# PF3D7_1107200 CCZ1/INTU/HSP4 first Longin domain-containing protein in Plasmodium falciparum

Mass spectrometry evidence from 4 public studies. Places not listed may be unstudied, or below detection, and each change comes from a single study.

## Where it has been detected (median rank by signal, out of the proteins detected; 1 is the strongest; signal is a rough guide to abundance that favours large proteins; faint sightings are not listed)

* cultured cells: #1200 of 3800 (2 studies, 910 to 1400)
* gametocytes: #1400 of 4300 (1 study)
* asexual blood stage (Plasmodium falciparum with Homo sapiens): #1700 of 5900 (1 study)
* stage V gametocytes: #1600 of 2300 (1 study)